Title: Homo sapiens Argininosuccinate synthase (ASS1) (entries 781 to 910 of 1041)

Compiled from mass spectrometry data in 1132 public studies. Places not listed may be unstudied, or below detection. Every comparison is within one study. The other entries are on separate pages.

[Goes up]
human HEK293 cells; ATP5F1B knockout vs wild type: 4.3-fold (n=3)
human HEK293 cells; SDHA knockout vs control: 3.1-fold (n=3)
human HEK293 wild-type cells; hypoxia (1% O2, 1 week) vs normoxia (21% O2): 2.4-fold (n=3)
human HEK cells with inducible His-tagged AFG3L2; doxycycline-induced AFG3L2 E408Q vs uninduced (DMSO): 1.7-fold (n=5)
human HEK cells with inducible His-tagged SPG7; doxycycline-induced wild-type SPG7 vs uninduced (DMSO): 1.9-fold (n=5)
human HEK cells with inducible His-tagged SPG7; doxycycline-induced SPG7 E409Q vs uninduced (DMSO): 3.3-fold (n=5)
human HEK293T cells; DMAC1 knockout vs wild type: 1.6-fold (n=3)
human HEK293T cells; NDUFAF4 knockout vs wild type: 1.5-fold (n=3)
human HEK293T cells; NDUFB3 knockout vs wild type: 1.6-fold (n=3)
human HEK293T cells; ATP5PD knockout vs wild type: 3.2-fold (n=3)
FBXO31-knockout human HEK293T cells carrying Shield-1-inducible DD-FLAG-FBXO31; FBXO31 D334N vs wild-type FBXO31, both induced with Shield-1 for 12 h: 1.4-fold (n=3)
human HEK293T cells; cysteine-free medium vs complete medium (24 h): 1.7-fold (n=4)
human HEK293T cells; 10-fold excess cysteine vs complete medium (24 h): 1.7-fold (n=4)
human HEK293T cells; MG132 vs DMSO in cysteine-free medium: 1.8-fold (n=4)
culture medium of differentiated human HepaRG cells; 10 µM tebufenpyrad (24 h) vs DMSO solvent control: 1.5-fold (n=3)
human induced pluripotent stem cells undergoing hepatogenic differentiation; day 12 of HC3X differentiation vs day 0 undifferentiated: 5.6-fold (n=4)
human induced pluripotent stem cells undergoing hepatogenic differentiation; day 20 of HC3X differentiation vs day 0 undifferentiated: 8.7-fold (n=4)
human HT-1080 fibrosarcoma cells; elesclomol with CuCl2 vs vehicle (DMSO): 2-fold (n=3)
human HT-1080 fibrosarcoma cells; RSL3 vs vehicle (DMSO): 1.5-fold (n=3)
human HT29 colorectal cancer cells; PHD2 and GSTP1 double knockout vs control: 3-fold (n=3)
human Huh7 hepatoma cells; 10 mM FAC vs untreated: 1.5-fold (n=4)
human Huh7.5 hepatoma cells transduced with lentivirus; dengue virus 2 infection vs mock, in empty-vector control cells: 2.6-fold (n=5)
human imBMEP-A immortalized bone marrow erythroid progenitor cells; day 7 vs day 0 of differentiation: 1.8-fold (n=8)
NP-40-insoluble fraction of human IMR90 lung fibroblasts; replicative senescent vs proliferative: 2-fold (n=4)
NP-40-insoluble fraction of human IMR90 lung fibroblasts; replicative senescent vs proliferative, both ATP-supplemented: 2.3-fold (n=4)
NP-40-soluble fraction of human IMR90 lung fibroblasts; replicative senescent vs proliferative: 1.9-fold (n=4)
NP-40-soluble fraction of human IMR90 lung fibroblasts; replicative senescent vs proliferative, both ATP-supplemented: 1.8-fold (n=4)
total lysate of human IMR90 lung fibroblasts; replicative senescent vs proliferative: 1.8-fold (n=4)
proliferative early-passage human IMR90 lung fibroblasts; DMAG-17 (3 days) vs untreated: 1.8-fold (n=3)
proliferative early-passage human IMR90 lung fibroblasts; serum starvation (0.01% FBS, 1 day) vs complete medium: 2.6-fold (n=3)
human iPSC-derived NGN2-induced glutamatergic neurons; differentiation time point 10 vs time point 1: 4.3-fold (n=2)
H9 human embryonic stem cells differentiating into induced neurons by NGN2 induction; day 1 vs day 0 of neuronal differentiation: 6.3-fold (n=2)
H9 human embryonic stem cells differentiating into induced neurons by NGN2 induction; day 2 vs day 0 of neuronal differentiation: 5.2-fold (n=2)
H9 human embryonic stem cells differentiating into induced neurons by NGN2 induction; day 4 vs day 0 of neuronal differentiation: 3.2-fold (n=2)
H9 human embryonic stem cells differentiating into induced neurons by NGN2 induction; day 6 vs day 0 of neuronal differentiation: 1.8-fold (n=2)
human iPSC-derived NGN2-induced glial-free excitatory neurons (igNeurons) differentiated from iPSCs; 9 days of differentiation vs undifferentiated iPSCs: 3.4-fold (n=3)
human H9 embryonic stem cell-derived induced neurons at day 20 of differentiation; ATG12 knockout vs wild type: 1.6-fold (n=4)
human iPSC-derived cells carrying doxycycline-inducible NGN2, cultured feeder-free; day 7 of neuronal induction vs undifferentiated iPSCs: 7.1-fold (n=3)
human iPSC-derived cells carrying doxycycline-inducible NGN2, cultured feeder-free; day 14 of neuronal induction vs undifferentiated iPSCs: 3.7-fold (n=3)
intestinal biopsies (ileum or colon) from newly diagnosed, treatment-naive patients and healthy controls; Crohn's disease vs healthy control: 2.2-fold (n=67)
human iPSC-derived cardiomyocytes; TGFb (5 ng/mL) vs saline control: quantified only in TGFb (n=4)
human KOLF2.1J iPSCs differentiated into neurons in culture; day 3 of neuronal differentiation vs undifferentiated iPSCs: 12-fold (n=5)
human KOLF2.1J iPSCs differentiated into neurons in culture; day 7 of neuronal differentiation vs undifferentiated iPSCs: 3.2-fold (n=5)
human KOLF2.1J iPSCs differentiated into neurons in culture; day 10 of neuronal differentiation vs undifferentiated iPSCs: 2.3-fold (n=5)
human KOLF2.1J iPSCs differentiated into neurons in culture; day 14 of neuronal differentiation vs undifferentiated iPSCs: 2-fold (n=5)
human NGN3-inducible iPSC-derived neurons (NGN3m line) differentiated in culture; day 1 vs day 0 of doxycycline-induced NGN3 differentiation: 2.9-fold (n=3)
human NGN3-inducible iPSC-derived neurons (NGN3m line) differentiated in culture; day 3 vs day 0 of doxycycline-induced NGN3 differentiation: 3-fold (n=3)
human NGN3-inducible iPSC-derived neurons (NGN3m line) differentiated in culture; day 5 vs day 0 of doxycycline-induced NGN3 differentiation: 1.6-fold (n=3)
human Ff-I01 iPSCs differentiated into hepatocyte-like cells in 2D culture; day 4 of differentiation vs day 0 iPSCs: 1.7-fold (n=2)
human Ff-I01 iPSCs differentiated into hepatocyte-like cells in 2D culture; day 17 of differentiation vs day 0 iPSCs: 2.9-fold (n=2)
human Ff-I01 iPSCs differentiated into hepatocyte-like cells in 2D culture; day 21 of differentiation vs day 0 iPSCs: 6.9-fold (n=3)
human jejunal enteroids derived from adult stem cells; basal-out suspension culture vs Matrigel culture, both in differentiation medium for 6 days: 4.8-fold (n=4)
human jejunal enteroids derived from adult stem cells; apical-out suspension culture vs Matrigel culture, both in differentiation medium for 6 days: 10-fold (n=4)
human JMSU1 bladder cancer cells; erdafitinib-resistant vs parental: 1.9-fold (n=3)
human K562 chronic myeloid leukemia cells and their imatinib-resistant derivative ImR; imatinib-resistant ImR vs parental K562, both drug-free: 2.1-fold (n=4)
human K562 cells stably transduced with a lentiviral vector; LIN28A overexpression vs empty vector: 1.5-fold (n=3)
human KASUMI-2 acute lymphoblastic leukemia cells; triciribine (24 h) vs DMSO (24 h): 1.7-fold (n=4)
immortalized human KM155C25 skeletal muscle satellite cells; differentiation day 1 (24 h) vs proliferating myoblasts (day -1): 1.4-fold (n=3)
fresh-frozen tumour tissue from patients with liver or bile duct cancers; hepatocellular carcinoma vs intrahepatic cholangiocarcinoma on normal liver: 3.6-fold (n=6)
airway cells laser-microdissected from human lung tissue sections; fibrotic honeycomb airways vs non-fibrotic control airways: 3.6-fold (n=6)
airway cells laser-microdissected from human lung tissue sections; fibrotic honeycomb airways vs fibrotic uninvolved airways: 2.5-fold (n=10)
human MCF7 breast cancer cells; miR-200c knockout vs wild type, both treated with 5 µM doxorubicin for 6 h: 1.7-fold (n=3)
human MCF7 breast cancer cells; STARD7 shRNA knockdown vs control shRNA: 1.7-fold (n=3)
human MDA-MB-231 triple-negative breast cancer cells; cisplatin-resistant vs cisplatin-sensitive: 1.5-fold (n=3)
human MDA-MB-231 triple-negative breast cancer cells; TR-57 (150 nM, 48 h) vs DMSO vehicle: 2.1-fold (n=11)
human MHH-ES-1 Ewing sarcoma cells with doxycycline-inducible EWSR1-FLI1 shRNA; doxycycline-induced EWSR1-FLI1 knockdown vs untreated: 2.3-fold (n=3)
human MO3.13 oligodendroglial cell line; PMA vs untreated: 1.8-fold (n=3)
extracellular vesicles secreted by human MOLM-14 acute myeloid leukemia cells; 100 nM crenolanib vs DMSO control: 1.6-fold (n=3)
extracellular vesicles secreted by human MOLM-14 acute myeloid leukemia cells; 10 nM crenolanib plus 50 nM HPI-1 vs DMSO control: 1.6-fold (n=3)
human NB1 neuroblastoma cells; ALKAL2 (24 h) vs untreated: 1.4-fold (n=2)
human N/TERT keratinocytes grown on fibronectin-coated dishes for 96 h; HPV8 E7 expression vs empty vector: 4.5-fold (n=6)
human OE33 oesophageal adenocarcinoma cells; radioresistant OE33R vs parental radiosensitive OE33P: 75-fold (n=4)
human epithelial ovarian cancer cells; re-adherent cells vs spheroids: 1.7-fold (n=3)
human P12-ICHIKAWA T-cell acute lymphoblastic leukemia cells; triciribine (24 h) vs DMSO (24 h): 1.4-fold (n=4)
human PANC-1 pancreatic cancer cells; RMC-7977 (168 h) vs DMSO: 2.9-fold (n=3)
formalin-fixed paraffin-embedded pancreas tissue from people; pancreatic ductal adenocarcinoma vs normal: 1.8-fold (n=9)
human pancreatic ductal adenocarcinoma cells; JWJ-01-306 (5 days) vs DMSO: 3.4-fold (n=3)
human pancreatic ductal adenocarcinoma cells; sotorasib plus JWJ-01-306 vs sotorasib alone (5 days): 3.8-fold (n=3)
pancreatic cells differentiated in vitro from human embryonic stem cell line HUES8; day 59 duct-like organoids vs day 13 pancreatic progenitors: 2.5-fold (n=3)
human PaTu-8902 pancreatic cancer cells; 5 uM brequinar (7 days) vs DMSO: 1.3-fold (n=3)
human PC-3 prostate cancer cells; long-term zinc treatment vs untreated: 130-fold (n=3)
human RH-1 Ewing sarcoma cells with doxycycline-inducible EWSR1-FLI1 shRNA; doxycycline-induced EWSR1-FLI1 knockdown vs untreated: 2.5-fold (n=3)
human SEM B-cell acute lymphoblastic leukemia cells carrying an auxin-inducible degron on CTCF; CTCF degradation by IAA (48 h) vs untreated: 1.3-fold (n=3)
human SH-SY5Y neuroblastoma cells; differentiated vs undifferentiated, wild type: quantified only in Diff WT (n=3)
human SH-SY5Y neuroblastoma cells; retinoic acid in 10% FBS for 6 days vs undifferentiated: 3.3-fold (n=3)
human SH-SY5Y neuroblastoma cells; retinoic acid then retinoic acid plus TPA in 10% FBS for 6 days vs undifferentiated: 6.3-fold (n=3)
human SH-SY5Y neuroblastoma cells; retinoic acid in 3% FBS for 6 days vs undifferentiated: 7.7-fold (n=3)
human SH-SY5Y neuroblastoma cells; retinoic acid then retinoic acid plus TPA in 3% FBS for 6 days vs undifferentiated: 8.2-fold (n=3)
human SH-SY5Y neuroblastoma cells; 3% FBS vs 10% FBS, both with retinoic acid for 6 days: 2.2-fold (n=3)
human SK-ES-1 Ewing sarcoma cells with doxycycline-inducible EWSR1-FLI1 shRNA; doxycycline-induced EWSR1-FLI1 knockdown vs untreated: 2.6-fold (n=3)
human SU-DHL-6 diffuse large B cell lymphoma cells; EZH2 inhibitor vs DMSO: 1.8-fold (n=4)
human SW1222 colorectal cancer cells; acidic pH 6.4 vs pH 7.4, both in hypoxia: 1.5-fold (n=3)
human SW620 colorectal adenocarcinoma cells; Pladienolide B (1.5 nM, 48 h) vs untreated: 1.5-fold (n=3)
laser-microdissected grey matter of temporal cortex from human post-mortem brain; semantic dementia vs non-demented controls: 2.1-fold (n=22)
post-mortem middle temporal lobe grey matter from human donors; early-onset Alzheimer's disease vs age-matched cognitively unimpaired younger controls: 1.6-fold (n=11)
extracellular vesicles from human U266 multiple myeloma cells vs extracellular vesicles from human MM.1s multiple myeloma cells; U266 EVs vs MM.1s EVs: 45-fold (n=3)
human U-2 OS osteosarcoma cells; CPSF6 knockdown vs non-silencing control, both at 37 °C: 1.7-fold (n=4)
human U-2 OS osteosarcoma cells; CPSF6 knockdown vs non-silencing control, both at 39 °C: 1.7-fold (n=4)
human umbilical vein endothelial cells (HUVEC) cultured under flow or static conditions; laminar shear stress vs static: 3.8-fold (n=4)
human umbilical vein endothelial cells (HUVEC) cultured under flow or static conditions; laminar vs oscillatory shear stress: 3.5-fold (n=4)
human WERI-RB1 retinoblastoma cells; etoposide-resistant WERI-ETOR vs parental WERI-RB1: 2.5-fold (n=5)

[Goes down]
human 22Rv1 prostate cancer cells vs human RWPE-1 benign prostate epithelial cells; 22Rv1 prostate cancer cells vs benign RWPE-1 cells, both in MEM: 89-fold (n=3)
human A1847 ovarian cancer cells; thalidomide-degrader-resistant vs parental: 2.5-fold (n=4)
BRAF-inhibitor-resistant human A375R melanoma cells selected with PLX4032 vs human A375 melanoma cells; BRAF-inhibitor-resistant A375R vs parental A375, both DMSO-treated: quantified only in A375 DMSO (n=4)
albumin-depleted amniotic fluid from pregnant women; about 31-33 weeks vs about 20 weeks of gestation: 1.3-fold (n=7)
extracellular vesicles isolated from human amniotic fluid; term vs second trimester gestation: 4.3-fold (n=6)
chromatin fraction of human BLaER1 cells; ML-792 (SUMOi) vs DMSO, 24 h after induction: 1.7-fold (n=3)
human BT-549 breast cancer cells vs human MCF-10A breast epithelial cells; BT-549 triple-negative breast cancer cells vs non-tumorigenic MCF-10A cells: 4.7-fold (n=9)
human C3A hepatocellular carcinoma cells; 3D culture vs 2D culture: 3.2-fold (n=3)
10-week cortical organoids differentiated from human induced pluripotent stem cells vs human induced pluripotent stem cells (UCLiOO017-A-1 line); cortical organoids (IDMA medium) vs undifferentiated iPSCs: 2.5-fold (n=3)
human cultured cell line; CHIP knockout vs wild type, both with DMSO: 1.9-fold (n=3)
human Daoy medulloblastoma cells; LIN28B siRNA vs non-targeting control siRNA: 1.5-fold (n=3)
embryoid bodies differentiated from human H9 embryonic stem cells vs human H9 embryonic stem cells; embryoid body differentiation vs undifferentiated stem cells: 1.6-fold (n=3)
pan-cytokeratin-positive keratinocytes laser-microdissected from FFPE skin biopsies of people; toxic epidermal necrolysis vs healthy skin: 2.2-fold (n=5)
human GSC456 glioblastoma stem cells; YRDC knockdown vs control knockdown, both in high threonine medium: 1.4-fold (n=4)
human HCC827 lung adenocarcinoma cells; gefitinib-resistant HCC827/GR vs parental HCC827: 2.1-fold (n=3)
human HCT116 colorectal cancer cells; BRG1 knockout after 8 months vs early time point: 1.7-fold (n=2)
human HEK293 cells; MFN2-FLAG re-expression vs MFN2 knockout: 2.4-fold (n=5)
human HEK293 cells; AOX expression in COX6B1 knockout vs COX6B1 knockout: 1.6-fold (n=3)
human HEK293T cells; chronic heat stress 39 °C for 4 days vs 37 °C, wild type: 2.7-fold (n=3)
immature hepatocytes (day 16 of differentiation) derived from human embryonic stem cells; HNF4A DNA-binding domain deletion vs wild type, at day 16: 2-fold (n=4)
human HepG2 cells; PRMT6 knockout vs none, both in JMJD5 knockout cells: 1.7-fold (n=3)
human HFF-1 foreskin fibroblasts; HCMV infection (72 h) vs mock, in wild-type cells: 2.1-fold (n=4)
human HFF-1 foreskin fibroblasts; HCMV infection (72 h) vs mock, in ZAP knockout cells: 1.5-fold (n=4)
human HL-60 acute myeloid leukemia cells; venetoclax-azacitidine resistant subline vs parental: 3.1-fold (n=4)
human HL-60 clone 15 cells; sodium butyrate plus IL-5 (5 days) vs undifferentiated: 2-fold (n=4)
human Hs578T breast cancer cells; CD44 siRNA knockdown vs control: 1.3-fold (n=3)
human IMR-32 neuroblastoma cells stably transduced with shRNA lentivirus; PHLDA1 silencing vs control shRNA: 1.8-fold (n=5)
H9 human embryonic stem cells differentiating into induced neurons by NGN2 induction; day 12 vs day 0 of neuronal differentiation: 1.5-fold (n=2)
human iPSC-derived NGN2-induced glial-free excitatory neurons (igNeurons) differentiated from iPSCs; day 15 vs day 9 of differentiation: 2.1-fold (n=3)